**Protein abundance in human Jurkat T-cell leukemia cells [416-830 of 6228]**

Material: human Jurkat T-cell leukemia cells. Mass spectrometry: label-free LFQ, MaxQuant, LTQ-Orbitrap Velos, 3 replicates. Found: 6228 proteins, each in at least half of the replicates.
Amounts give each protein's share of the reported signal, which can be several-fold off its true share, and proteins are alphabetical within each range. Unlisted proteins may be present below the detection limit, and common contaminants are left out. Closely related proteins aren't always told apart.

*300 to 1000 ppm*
ATP-binding cassette sub-family E member 1 (ABCE1) [P61221]; Medium-chain specific acyl-CoA dehydrogenase, mitochondrial (ACADM) [P11310]; Arf-GAP with coiled-coil, ANK repeat and PH domain-containing protein 1 (ACAP1) [Q15027]; Acetyl-CoA acetyltransferase, mitochondrial (ACAT1) [P24752]; Acetyl-coenzyme A synthetase 2-like, mitochondrial (ACSS1) [Q9NUB1]; Alpha-centractin (ACTR1A) [P61163]; Actin-related protein 3 (ACTR3) [P61158]; Double-stranded RNA-specific adenosine deaminase (ADAR) [P55265]; Alkyldihydroxyacetonephosphate synthase, peroxisomal (AGPS) [O00116]; Ferroptosis suppressor protein 1 (AIFM2) [Q9BRQ8]; AH receptor-interacting protein (AIP) [O00170]; Adenylate kinase 2, mitochondrial (AK2) [P54819]; Delta-1-pyrroline-5-carboxylate synthase (ALDH18A1) [P54886]; 4-trimethylaminobutyraldehyde dehydrogenase (ALDH9A1) [P49189]; Acidic leucine-rich nuclear phosphoprotein 32 family member B (ANP32B) [Q92688]; Acidic leucine-rich nuclear phosphoprotein 32 family member E (ANP32E) [Q9BTT0]; Annexin A11 (ANXA11) [P50995]; Annexin A2 (ANXA2/ANXA2P2) [P07355]; Annexin A5 (ANXA5) [P08758]; Acylamino-acid-releasing enzyme (APEH) [P13798]; DNA repair nuclease/redox regulator APEX1 (APEX1) [P27695]; RNA helicase aquarius (AQR) [O60306]; Rho GTPase-activating protein 15 (ARHGAP15) [Q53QZ3]; Rho GTPase-activating protein 45 (ARHGAP45) [Q92619]; Rho guanine nucleotide exchange factor 1 (ARHGEF1) [Q92888]; Rho guanine nucleotide exchange factor 6 (ARHGEF6) [Q15052]; AT-rich interactive domain-containing protein 1A (ARID1A) [O14497]; Actin-related protein 2/3 complex subunit 1B (ARPC1B) [O15143]; Actin-related protein 2/3 complex subunit 3 (ARPC3) [O15145].
Actin-related protein 2/3 complex subunit 4 (ARPC4) [P59998]; Asparagine synthetase [glutamine-hydrolyzing] (ASNS) [P08243]; Argininosuccinate synthase (ASS1) [P00966]; ATPase family AAA domain-containing protein 3A (ATAD3A) [Q9NVI7]; Atlastin-3 (ATL3) [Q6DD88]; Sodium/potassium-transporting ATPase subunit alpha-1 (ATP1A1) [P05023]; Sodium/potassium-transporting ATPase subunit beta-3 (ATP1B3) [P54709]; Sarcoplasmic/endoplasmic reticulum calcium ATPase 2 (ATP2A2) [P16615]; ATP synthase F(1) complex subunit gamma, mitochondrial (ATP5F1C) [P36542]; ATP synthase F(0) complex subunit g, mitochondrial (ATP5MG) [O75964]; ATP synthase peripheral stalk subunit b, mitochondrial (ATP5PB) [P24539]; ATP synthase peripheral stalk subunit OSCP, mitochondrial (ATP5PO) [P48047]; V-type proton ATPase catalytic subunit A (ATP6V1A) [P38606]; Ataxin-10 (ATXN10) [Q9UBB4]; Beta-2-microglobulin (B2M) [P61769]; Biliverdin reductase A (BLVRA) [P53004]; Ribosome biogenesis protein BOP1 (BOP1) [Q14137]; Ribosome biogenesis protein BRX1 homolog (BRIX1) [Q8TDN6]; Basigin (BSG) [P35613]; Multifunctional protein CAD (CAD) [P27708]; Adenylyl cyclase-associated protein 1 (CAP1) [Q01518]; Histone-arginine methyltransferase CARM1 (CARM1) [Q86X55]; Cysteine--tRNA ligase, cytoplasmic (CARS1) [P49589]; Core-binding factor subunit beta (CBFB) [Q13951]; Cell cycle and apoptosis regulator protein 2 (CCAR2) [Q8N163]; Cyclin-dependent kinase 1 (CDK1) [P06493]; Cyclin-dependent kinase 2 (CDK2) [P24941]; Cyclin-dependent kinase 6 (CDK6) [Q00534]; Cysteine and histidine-rich domain-containing protein 1 (CHORDC1) [Q9UHD1].
Cytoskeleton-associated protein 5 (CKAP5) [Q14008]; Chloride intracellular channel protein 4 (CLIC4) [Q9Y696]; UMP-CMP kinase (CMPK1) [P30085]; CCR4-NOT transcription complex subunit 1 (CNOT1) [A5YKK6]; Catechol O-methyltransferase (COMT) [P21964]; Coatomer subunit beta (COPB1) [P53618]; COP9 signalosome complex subunit 2 (COPS2) [P61201]; COP9 signalosome complex subunit 3 (COPS3) [Q9UNS2]; COP9 signalosome complex subunit 4 (COPS4) [Q9BT78]; COP9 signalosome complex subunit 5 (COPS5) [Q92905]; Oxygen-dependent coproporphyrinogen-III oxidase, mitochondrial (CPOX) [P36551]; Crk-like protein (CRKL) [P46109]; Cold shock domain-containing protein E1 (CSDE1) [O75534]; Tyrosine-protein kinase CSK (CSK) [P41240]; C-terminal-binding protein 1 (CTBP1) [Q13363]; Cullin-2 (CUL2) [Q13617]; Cytochrome b5 type B (CYB5B) [O43169]; NADH-cytochrome b5 reductase 3 (CYB5R3) [P00387]; Dolichyl-diphosphooligosaccharide--protein glycosyltransferase subunit DAD1 (DAD1) [P61803]; Drebrin (DBN1) [Q16643]; Deoxycytidine kinase (DCK) [P27707]; Dynactin subunit 2 (DCTN2) [Q13561]; Dolichyl-diphosphooligosaccharide--protein glycosyltransferase 48 kDa subunit (DDOST) [P39656]; ATP-dependent RNA helicase DDX18 (DDX18) [Q9NVP1]; Nucleolar RNA helicase 2 (DDX21) [Q9NR30]; ATP-dependent DNA helicase DDX31 (DDX31) [Q9H8H2]; Spliceosome RNA helicase DDX39B (DDX39B) [Q13838]; ATP-dependent RNA helicase DDX3X (DDX3X) [O00571]; 2,4-dienoyl-CoA reductase [(3E)-enoyl-CoA-producing], mitochondrial (DECR1) [Q16698].
Differentially expressed in FDCP 6 homolog (DEF6) [Q9H4E7]; Diacylglycerol kinase alpha (DGKA) [P23743]; Dehydrogenase/reductase SDR family member 7 (DHRS7) [Q9Y394]; Exosome complex exonuclease RRP44 (DIS3) [Q9Y2L1]; H/ACA ribonucleoprotein complex subunit DKC1 (DKC1) [O60832]; Dihydrolipoyl dehydrogenase, mitochondrial (DLD) [P09622]; DnaJ homolog subfamily A member 1 (DNAJA1) [P31689]; DnaJ homolog subfamily A member 2 (DNAJA2) [O60884]; DnaJ homolog subfamily B member 1 (DNAJB1) [P25685]; DnaJ homolog subfamily C member 8 (DNAJC8) [O75937]; Dynamin-2 (DNM2) [P50570]; Deoxyuridine 5'-triphosphate nucleotidohydrolase, mitochondrial (DUT) [P33316]; Delta(3,5)-Delta(2,4)-dienoyl-CoA isomerase, mitochondrial (ECH1) [Q13011]; Enoyl-CoA hydratase, mitochondrial (ECHS1) [P30084]; Elongation factor 1-delta (EEF1D) [P29692]; EH domain-containing protein 1 (EHD1) [Q9H4M9]; Eukaryotic translation initiation factor 1A, Y-chromosomal (EIF1AY) [O14602]; Eukaryotic translation initiation factor 2 subunit 1 (EIF2S1) [P05198]; Eukaryotic translation initiation factor 3 subunit D (EIF3D) [O15371]; Eukaryotic translation initiation factor 3 subunit F (EIF3F) [O00303]; Eukaryotic initiation factor 4A-II (EIF4A2) [Q14240]; Eukaryotic translation initiation factor 5 (EIF5) [P55010]; Eukaryotic translation initiation factor 5B (EIF5B) [O60841]; ELAV-like protein 1 (ELAVL1) [Q15717]; Endoplasmic reticulum aminopeptidase 1 (ERAP1) [Q9NZ08]; Endoplasmic reticulum-Golgi intermediate compartment protein 1 (ERGIC1) [Q969X5]; Enhancer of rudimentary homolog (ERH) [P84090]; S-formylglutathione hydrolase (ESD) [P10768]; Eukaryotic peptide chain release factor subunit 1 (ETF1) [P62495].
Electron transfer flavoprotein subunit alpha, mitochondrial (ETFA) [P13804]; Electron transfer flavoprotein subunit beta (ETFB) [P38117]; Exosome complex component 10 (EXOSC10) [Q01780]; Fatty acid-binding protein 5 (FABP5) [Q01469]; Phenylalanine--tRNA ligase alpha subunit (FARSA) [Q9Y285]; Farnesyl pyrophosphate synthase (FDPS) [P14324]; Ferrochelatase, mitochondrial (FECH) [P22830]; FHF complex subunit HOOK interacting protein 2A (FHIP2A) [Q5W0V3]; Protein flightless-1 homolog (FLII) [Q13045]; Formin-like protein 1 (FMNL1) [O95466]; Fibronectin (FN1) [P02751]; Formin-binding protein 1 (FNBP1) [Q96RU3]; Ras GTPase-activating protein-binding protein 1 (G3BP1) [Q13283]; Polypeptide N-acetylgalactosaminyltransferase 2 (GALNT2) [Q10471]; Stalled ribosome sensor GCN1 (GCN1) [Q92616]; Gamma-glutamyl hydrolase (GGH) [Q92820]; Glyoxalase domain-containing protein 4 (GLOD4) [Q9HC38]; Glutaredoxin-3 (GLRX3) [O76003]; GDP-mannose 4,6 dehydratase (GMDS) [O60547]; Guanine nucleotide-binding protein G(q) subunit alpha (GNAQ) [P50148]; Guanine nucleotide-binding protein G(I)/G(S)/G(T) subunit beta-1 (GNB1) [P62873]; Guanine nucleotide-binding protein-like 1 (GNL1) [P36915]; Aspartate aminotransferase, cytoplasmic (GOT1) [P17174]; GRB2-related adapter protein 2 (GRAP2) [O75791]; Glyoxylate reductase/hydroxypyruvate reductase (GRHPR) [Q9UBQ7]; Beta-adrenergic receptor kinase 1 (GRK2) [P25098]; Eukaryotic peptide chain release factor GTP-binding subunit ERF3A (GSPT1) [P15170]; Glutathione reductase, mitochondrial (GSR) [P00390]; Glutathione S-transferase Mu 3 (GSTM3) [P21266].
General transcription factor II-I (GTF2I) [P78347]; Histone H2AX (H2AX) [P16104]; Trifunctional enzyme subunit beta, mitochondrial (HADHB) [P55084]; Hydroxyacylglutathione hydrolase, mitochondrial (HAGH) [Q16775]; Histone acetyltransferase type B catalytic subunit (HAT1) [O14929]; Putative uncharacterized protein HCFC1 (HCFC1) [A6NEM2]; Histone deacetylase 2 (HDAC2) [Q92769]; Haloacid dehalogenase-like hydrolase domain-containing 5 (HDHD5) [Q9BXW7]; Adenosine 5'-monophosphoramidase HINT1 (HINT1) [P49773]; Hexokinase-1 (HK1) [P19367]; Heterogeneous nuclear ribonucleoprotein A0 (HNRNPA0) [Q13151]; Heterogeneous nuclear ribonucleoprotein D-like (HNRNPDL) [O14979]; Heterogeneous nuclear ribonucleoprotein H3 (HNRNPH3) [P31942]; Heterochromatin protein 1-binding protein 3 (HP1BP3) [Q5SSJ5]; Hypoxanthine-guanine phosphoribosyltransferase (HPRT1) [P00492]; 3-hydroxyacyl-CoA dehydrogenase type-2 (HSD17B10) [Q99714]; Peroxisomal multifunctional enzyme type 2 (HSD17B4) [P51659]; 10 kDa heat shock protein, mitochondrial (HSPE1) [P61604]; 17S U2 SnRNP complex component HTATSF1 (HTATSF1) [O43719]; Insulin-like growth factor 2 mRNA-binding protein 1 (IGF2BP1) [Q9NZI8]; Inositol monophosphatase 1 (IMPA1) [P29218]; Integrin alpha-4 (ITGA4) [P13612]; Lysine-specific histone demethylase 1A (KDM1A) [O60341]; KH domain-containing, RNA-binding, signal transduction-associated protein 1 (KHDRBS1) [Q07666]; Importin subunit alpha-3 (KPNA4) [O00629]; Glutathione S-transferase LANCL1 (LANCL1) [O43813]; La-related protein 1 (LARP1) [Q6PKG0]; Mitochondrial proton/calcium exchanger protein (LETM1) [O95202]; Vesicular integral-membrane protein VIP36 (LMAN2) [Q12907].
Lamin-B2 (LMNB2) [Q03252]; U6 snRNA-associated Sm-like protein LSm4 (LSM4) [Q9Y4Z0]; Lanosterol synthase (LSS) [P48449]; Leukotriene A-4 hydrolase (LTA4H) [P09960]; Mesencephalic astrocyte-derived neurotrophic factor (MANF) [P55145]; Microtubule-associated protein 1A (MAP1A) [P78559]; Dual specificity mitogen-activated protein kinase kinase 2 (MAP2K2) [P36507]; Microtubule-associated protein RP/EB family member 2 (MAPRE2) [Q15555]; S-adenosylmethionine synthase isoform type-2 (MAT2A) [P31153]; Malate dehydrogenase, cytoplasmic (MDH1) [P40925]; Methionine aminopeptidase 1 (METAP1) [P53582]; Macrophage migration inhibitory factor (MIF) [P14174]; Proliferation marker protein Ki-67 (MKI67) [P46013]; Helicase MOV-10 (MOV10) [Q9HCE1]; 3-mercaptopyruvate sulfurtransferase (MPST) [P25325]; mRNA turnover protein 4 homolog (MRTO4) [Q9UKD2]; Methylsterol monooxygenase 1 (MSMO1) [Q15800]; Cytochrome c oxidase subunit 2 (MT-CO2) [P00403]; Metastasis-associated protein MTA2 (MTA2) [O94776]; Myeloid-derived growth factor (MYDGF) [Q969H8]; Myosin regulatory light chain 12B (MYL12B/MYL12A) [O14950]; Unconventional myosin-XVIIIa (MYO18A) [Q92614]; Marginal zone B- and B1-cell-specific protein (MZB1) [Q8WU39]; Nascent polypeptide-associated complex subunit alpha (NACA) [Q13765]; Nucleosome assembly protein 1-like 4 (NAP1L4) [Q99733]; NAD(P)H-hydrate epimerase (NAXE) [Q8NCW5]; Condensin complex subunit 1 (NCAPD2) [Q15021]; Nuclear cap-binding protein subunit 1 (NCBP1) [Q09161]; NADH dehydrogenase [ubiquinone] iron-sulfur protein 2, mitochondrial (NDUFS2) [O75306].
Serine/threonine-protein kinase Nek7 (NEK7) [Q8TDX7]; Na(+)/H(+) exchange regulatory cofactor NHE-RF1 (NHERF1) [O14745]; Protein NipSnap homolog 3A (NIPSNAP3A) [Q9UFN0]; NAD(P) transhydrogenase, mitochondrial (NNT) [Q13423]; Puromycin-sensitive aminopeptidase (NPEPPS) [P55786]; NSFL1 cofactor p47 (NSFL1C) [Q9UNZ2]; NudC domain-containing protein 1 (NUDCD1) [Q96RS6]; Cleavage and polyadenylation specificity factor subunit 5 (NUDT21) [O43809]; Nuclear pore complex protein Nup155 (NUP155) [O75694]; Nuclear pore glycoprotein p62 (NUP62) [P37198]; Nuclear transport factor 2 (NUTF2) [P61970]; 2-oxoglutarate dehydrogenase complex component E1 (OGDH) [Q02218]; Obg-like ATPase 1 (OLA1) [Q9NTK5]; Oxysterol-binding protein 1 (OSBP) [P22059]; Osteoclast-stimulating factor 1 (OSTF1) [Q92882]; Serine/threonine-protein kinase OSR1 (OXSR1) [O95747]; Polyadenylate-binding protein 2 (PABPN1) [Q86U42]; Platelet-activating factor acetylhydrolase IB subunit beta (PAFAH1B1) [P43034]; Platelet-activating factor acetylhydrolase IB subunit alpha1 (PAFAH1B3) [Q15102]; Serine/threonine-protein kinase PAK 2 (PAK2) [Q13177]; Bifunctional 3'-phosphoadenosine 5'-phosphosulfate synthase 1 (PAPSS1) [O43252]; Poly(rC)-binding protein 1 (PCBP1) [Q15365]; Protein-L-isoaspartate(D-aspartate) O-methyltransferase (PCMT1) [P22061]; Programmed cell death protein 4 (PDCD4) [Q53EL6]; Programmed cell death 6-interacting protein (PDCD6IP) [Q8WUM4]; Phosphoribosylformylglycinamidine synthase (PFAS) [O15067]; ATP-dependent 6-phosphofructokinase, liver type (PFKL) [P17858]; ATP-dependent 6-phosphofructokinase, platelet type (PFKP) [Q01813]; 6-phosphogluconolactonase (PGLS) [O95336].
Phosphopentomutase (PGM2) [Q96G03]; Prohibitin-2 (PHB2) [Q99623]; PHD finger protein 6 (PHF6) [Q8IWS0]; Phosphatidylinositol 5-phosphate 4-kinase type-2 alpha (PIP4K2A) [P48426]; Phosphatidylinositol transfer protein beta isoform (PITPNB) [P48739]; 1-phosphatidylinositol 4,5-bisphosphate phosphodiesterase gamma-1 (PLCG1) [P19174]; Plectin (PLEC) [Q15149]; Pleiotropic regulator 1 (PLRG1) [O43660]; Mitochondrial-processing peptidase subunit alpha (PMPCA) [Q10713]; DNA-directed RNA polymerase II subunit RPB1 (POLR2A) [P24928]; Inorganic pyrophosphatase 2, mitochondrial (PPA2) [Q9H2U2]; Protein phosphatase 1G (PPM1G) [O15355]; Protein phosphatase 1 regulatory subunit 7 (PPP1R7) [Q15435]; Serine/threonine-protein phosphatase 2A catalytic subunit beta isoform (PPP2CB) [P62714]; Serine/threonine-protein phosphatase 2A 55 kDa regulatory subunit B alpha isoform (PPP2R2A) [P63151]; Serine/threonine-protein phosphatase 6 regulatory subunit 3 (PPP6R3) [Q5H9R7]; Thioredoxin-dependent peroxide reductase, mitochondrial (PRDX3) [P30048]; Peroxiredoxin-4 (PRDX4) [Q13162]; Peroxiredoxin-5, mitochondrial (PRDX5) [P30044]; Protein kinase C theta type (PRKCQ) [Q04759]; Protein arginine N-methyltransferase 1 (PRMT1) [Q99873]; Protein arginine N-methyltransferase 5 (PRMT5) [O14744]; U4/U6 small nuclear ribonucleoprotein Prp31 (PRPF31) [Q8WWY3]; U4/U6 small nuclear ribonucleoprotein Prp4 (PRPF4) [O43172]; Pre-mRNA-processing factor 40 homolog A (PRPF40A) [O75400]; Pre-mRNA-processing factor 6 (PRPF6) [O94906]; Ribose-phosphate pyrophosphokinase 1 (PRPS1) [P60891]; Prosaposin (PSAP) [P07602]; PC4 and SFRS1-interacting protein (PSIP1) [O75475].
Proteasome subunit alpha type-4 (PSMA4) [P25789]; Proteasome subunit alpha type-5 (PSMA5) [P28066]; Proteasome subunit beta type-2 (PSMB2) [P49721]; Proteasome subunit beta type-3 (PSMB3) [P49720]; Proteasome subunit beta type-4 (PSMB4) [P28070]; 26S proteasome regulatory subunit 6B (PSMC4) [P43686]; 26S proteasome regulatory subunit 8 (PSMC5) [P62195]; 26S proteasome regulatory subunit 10B (PSMC6) [P62333]; 26S proteasome non-ATPase regulatory subunit 12 (PSMD12) [O00232]; 26S proteasome non-ATPase regulatory subunit 14 (PSMD14) [O00487]; 26S proteasome non-ATPase regulatory subunit 5 (PSMD5) [Q16401]; Proteasome activator complex subunit 2 (PSME2) [Q9UL46]; Serine/threonine-protein phosphatase 2A activator (PTPA) [Q15257]; Tyrosine-protein phosphatase non-receptor type 6 (PTPN6) [P29350]; Glycogen phosphorylase, brain form (PYGB) [P11216]; Ras-related protein Rab-14 (RAB14) [P61106]; Ras-related protein Rab-1A (RAB1A) [P62820]; Ras-related protein Rab-8A (RAB8A) [P61006]; Ras-related C3 botulinum toxin substrate 1 (RAC1) [P63000]; Ras-related C3 botulinum toxin substrate 2 (RAC2) [P15153]; DNA repair protein RAD50 (RAD50) [Q92878]; RNA-binding protein Raly (RALY) [Q9UKM9]; Ran-specific GTPase-activating protein (RANBP1) [P43487]; E3 SUMO-protein ligase RanBP2 (RANBP2) [P49792]; Ras-related protein Rap-1b (RAP1B/RAP1BL) [P61224]; RNA-binding protein 39 (RBM39) [Q14498]; Regulator of chromosome condensation (RCC1) [P18754]; CapZ-interacting protein (RCSD1) [Q6JBY9]; Rho-related GTP-binding protein RhoG (RHOG) [P84095].
RNA-binding protein with serine-rich domain 1 (RNPS1) [Q15287]; Replication protein A 70 kDa DNA-binding subunit (RPA1) [P27694]; Replication protein A 14 kDa subunit (RPA3) [P35244]; Large ribosomal subunit protein uL11 (RPL12) [P30050]; Large ribosomal subunit protein uL22 (RPL17) [P18621]; Large ribosomal subunit protein eL18 (RPL18) [Q07020]; Large ribosomal subunit protein eL27 (RPL27) [P61353]; Large ribosomal subunit protein uL15 (RPL27A) [P46776]; Large ribosomal subunit protein uL18 (RPL5) [P46777]; Large ribosomal subunit protein eL8 (RPL7A) [P62424]; Large ribosomal subunit protein uL6 (RPL9) [P32969]; Large ribosomal subunit protein uL10 (RPLP0/RPLP0P6) [P05388]; Small ribosomal subunit protein eS10 (RPS10/RPS10P5) [P46783]; Small ribosomal subunit protein uS17 (RPS11) [P62280]; Small ribosomal subunit protein uS15 (RPS13) [P62277]; Small ribosomal subunit protein uS8 (RPS15A) [P62244]; Small ribosomal subunit protein uS13 (RPS18) [P62269]; Small ribosomal subunit protein uS10 (RPS20) [P60866]; Small ribosomal subunit protein eS25 (RPS25) [P62851]; Small ribosomal subunit protein eS6 (RPS6) [P62753]; Ribonucleoside-diphosphate reductase large subunit (RRM1) [P23921]; Ribonucleoside-diphosphate reductase subunit M2 (RRM2) [P31350]; RuvB-like 1 (RUVBL1) [Q9Y265]; Phosphatidylinositol-3-phosphatase SAC1 (SACM1L) [Q9NTJ5]; Sorting and assembly machinery component 50 homolog (SAMM50) [Q9Y512]; Spliceosome associated factor 3, U4/U6 recycling protein (SART3) [Q15020]; Sterol carrier protein 2 (SCP2) [P22307]; Succinate dehydrogenase [ubiquinone] flavoprotein subunit, mitochondrial (SDHA) [P31040]; Protein transport protein Sec31A (SEC31A) [O94979].
Septin-2 (SEPTIN2) [Q15019]; Septin-7 (SEPTIN7) [Q16181]; Protein SET (SET) [Q01105]; Splicing factor 3A subunit 1 (SF3A1) [Q15459]; Splicing factor 3A subunit 2 (SF3A2) [Q15428]; Splicing factor 3B subunit 2 (SF3B2) [Q13435]; Small glutamine-rich tetratricopeptide repeat-containing protein alpha (SGTA) [O43765]; Superkiller complex protein 8 (SKIC8) [Q9GZS3]; Mitochondrial 2-oxoglutarate/malate carrier protein (SLC25A11) [Q02978]; Solute carrier family 25 member 3 (SLC25A3) [Q00325]; ADP/ATP translocase 2 (SLC25A5) [P05141]; SWI/SNF-related matrix-associated actin-dependent regulator of chromatin subfamily A member 4 (SMARCA4) [P51532]; Structural maintenance of chromosomes protein 2 (SMC2) [O95347]; Structural maintenance of chromosomes protein 4 (SMC4) [Q9NTJ3]; U5 small nuclear ribonucleoprotein 40 kDa protein (SNRNP40) [Q96DI7]; Small nuclear ribonucleoprotein-associated proteins B and B' (SNRPB) [P14678]; U1 small nuclear ribonucleoprotein C (SNRPC) [P09234]; Small nuclear ribonucleoprotein Sm D3 (SNRPD3) [P62318]; Superoxide dismutase [Cu-Zn] (SOD1) [P00441]; Sorbitol dehydrogenase (SORD) [Q00796]; Signal peptidase complex subunit 1 (SPCS1) [Q9Y6A9]; Sulfide:quinone oxidoreductase, mitochondrial (SQOR) [Q9Y6N5]; Spermidine synthase (SRM) [P19623]; Signal recognition particle 14 kDa protein (SRP14) [P37108]; Signal recognition particle subunit SRP54 (SRP54) [P61011]; Signal recognition particle subunit SRP68 (SRP68) [Q9UHB9]; Serine/arginine-rich splicing factor 9 (SRSF9) [Q13242]; Single-stranded DNA-binding protein, mitochondrial (SSBP1) [Q04837]; Cohesin subunit SA-2 (STAG2) [Q8N3U4].
Stomatin-like protein 2, mitochondrial (STOML2) [Q9UJZ1]; Succinate--CoA ligase [GDP-forming] subunit beta, mitochondrial (SUCLG2) [Q96I99]; Protein SGT1 homolog (SUGT1) [Q9Y2Z0]; FACT complex subunit SPT16 (SUPT16H) [Q9Y5B9]; Nesprin-2 (SYNE2) [Q8WXH0]; TAR DNA-binding protein 43 (TARDBP) [Q13148]; Tubulin-specific chaperone A (TBCA) [O75347]; Tubulin-specific chaperone E (TBCE) [Q15813]; Transcription elongation regulator 1 (TCERG1) [O14776]; Transferrin receptor protein 1 (TFRC) [P02786]; THO complex subunit 1 (THOC1) [Q96FV9]; THO complex subunit 2 (THOC2) [Q8NI27]; THO complex subunit 6 (THOC6) [Q86W42]; Thyroid hormone receptor-associated protein 3 (THRAP3) [Q9Y2W1]; Thymocyte nuclear protein 1 (THYN1) [Q9P016]; Mitochondrial import inner membrane translocase subunit TIM44 (TIMM44) [O43615]; TIP41-like protein (TIPRL) [O75663]; Transmembrane protein 43 (TMEM43) [Q9BTV4]; Lamina-associated polypeptide 2, isoform alpha (TMPO) [P42166]; Transportin-1 (TNPO1) [Q92973]; Transportin-3 (TNPO3) [Q9Y5L0]; Mitochondrial import receptor subunit TOM40 homolog (TOMM40) [O96008]; DNA topoisomerase 1 (TOP1) [P11387]; Tumor protein D52 (TPD52) [P55327]; Tropomyosin alpha-4 chain (TPM4) [P67936]; Heat shock protein 75 kDa, mitochondrial (TRAP1) [Q12931]; E3 ubiquitin-protein ligase TRIM4 (TRIM4) [Q9C037]; Translin (TSN) [Q15631]; Tubulin--tyrosine ligase-like protein 12 (TTLL12) [Q14166].
Tubulin beta chain (TUBB) [P07437]; Thioredoxin domain-containing protein 5 (TXNDC5) [Q8NBS9]; Thymidylate synthase (TYMS) [P04818]; Splicing factor U2AF 35 kDa subunit (U2AF1) [Q01081]; U2 snRNP-associated SURP motif-containing protein (U2SURP) [O15042]; SUMO-activating enzyme subunit 2 (UBA2) [Q9UBT2]; Ubiquitin-like modifier-activating enzyme 6 (UBA6) [A0AVT1]; SUMO-conjugating enzyme UBC9 (UBE2I) [P63279]; Ubiquitin-conjugating enzyme E2 L3 (UBE2L3) [P68036]; Ubiquitin-conjugating enzyme E2 N (UBE2N/UBE2NL) [P61088]; Ubiquitin-conjugating enzyme E2 variant 1 (UBE2V1) [Q13404]; Ubiquitin-protein ligase E3A (UBE3A) [Q05086]; Ubiquitin carboxyl-terminal hydrolase isozyme L3 (UCHL3) [P15374]; E3 UFM1-protein ligase 1 (UFL1) [O94874]; Regulator of nonsense transcripts 1 (UPF1) [Q92900]; Cytochrome b-c1 complex subunit 1, mitochondrial (UQCRC1) [P31930]; General vesicular transport factor p115 (USO1) [O60763]; Ubiquitin carboxyl-terminal hydrolase 39 (USP39) [Q53GS9]; Ubiquitin carboxyl-terminal hydrolase 5 (USP5) [P45974]; Small subunit processome component 20 homolog (UTP20) [O75691]; Valine--tRNA ligase (VARS1) [P26640]; Proto-oncogene vav (VAV1) [P15498]; Prefoldin subunit 3 (VBP1) [P61758]; Vacuolar protein sorting-associated protein 35 (VPS35) [Q96QK1]; Serine/threonine-protein kinase VRK1 (VRK1) [Q99986]; Ribosome biogenesis protein WDR12 (WDR12) [Q9GZL7]; WD repeat-containing protein 3 (WDR3) [Q9UNX4]; WD repeat-containing protein 36 (WDR36) [Q8NI36]; Methylosome protein WDR77 (WDR77) [Q9BQA1].
Xaa-Pro aminopeptidase 1 (XPNPEP1) [Q9NQW7]; Exportin-T (XPOT) [O43592]; 5'-3' exoribonuclease 2 (XRN2) [Q9H0D6]; 14-3-3 protein beta/alpha (YWHAB) [P31946]; 14-3-3 protein eta (YWHAH) [Q04917]; Zinc finger CCCH-type antiviral protein 1 (ZC3HAV1) [Q7Z2W4].

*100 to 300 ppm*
HEAT repeat-containing protein 1 (HEATR1) [Q9H583]; Oxidized purine nucleoside triphosphate hydrolase (NUDT1) [P36639]; SAM and SH3 domain-containing protein 3 (SASH3) [O75995].